# carnitine O-palmitoyltransferase (EGM_05337) in Macaca fascicularis

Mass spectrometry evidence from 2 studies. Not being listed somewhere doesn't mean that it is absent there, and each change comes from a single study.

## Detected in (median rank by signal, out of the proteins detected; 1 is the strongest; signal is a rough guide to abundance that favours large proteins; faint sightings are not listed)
* spinal cord — #1100 of 5200 (1 study)
* cerebral cortex — #2100 of 5300 (1 study)
* liver — #2200 of 4300 (1 study)